C6 (Complement component C6), Macaca mulatta [F7HG52]

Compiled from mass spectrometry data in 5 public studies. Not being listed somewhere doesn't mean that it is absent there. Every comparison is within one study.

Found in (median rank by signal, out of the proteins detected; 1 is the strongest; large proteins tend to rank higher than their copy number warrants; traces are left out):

  cerebrospinal fluid; no. 290 of 750 (1 study)
  seminal plasma; no. 830 of 1600 (1 study)
  femoral vein; no. 1300 of 3300 (1 study)
  carotid artery; no. 1700 of 4500 (1 study)
  ovary; no. 1800 of 4400 (1 study)
  aortic arch; no. 2200 of 4800 (1 study)
  facial skin; no. 2000 of 3400 (1 study)
  liver; no. 2900 of 4900 (1 study)
  lung; no. 3700 of 6200 (1 study)
  ileocecum; no. 3600 of 5300 (1 study)
  adrenal gland; no. 4300 of 7100 (1 study)
  kidney; no. 4100 of 5900 (1 study)
  pituitary gland; no. 4600 of 7200 (1 study)

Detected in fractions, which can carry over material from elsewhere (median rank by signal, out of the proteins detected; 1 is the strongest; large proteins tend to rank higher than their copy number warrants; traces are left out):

  blood plasma, depleted of abundant proteins; no. 42 of 300 (1 study)
  amniotic fluid, depleted of abundant proteins; no. 160 of 1300 (1 study)

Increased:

  elderly (23-27 years) vs juvenile (3 years) — aortic arch of female rhesus macaques — 24x (n=4)
  elderly (23-27 years) vs young adult (7-8 years) — aortic arch of female rhesus macaques — 9.1x (n=4)

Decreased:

  gestation day 110 vs day 85 — albumin-depleted amniotic fluid from pregnant rhesus macaques — 1.3x (n=7)